Equus caballus RTN4IP1 reticulon 4 interacting protein 1 [ENSECAP00000016805]

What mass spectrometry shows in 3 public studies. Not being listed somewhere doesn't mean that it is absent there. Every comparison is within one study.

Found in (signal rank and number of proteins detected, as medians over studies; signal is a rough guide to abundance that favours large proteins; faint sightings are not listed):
  right ventricle; #860 of 4600 (1 study)
  left ventricle; #930 of 3600 (2 studies, 820 to 1000)
  right atrium; #980 of 3900 (2 studies, 970 to 990)
  left atrium; #880 of 3100 (3 studies, 670 to 910)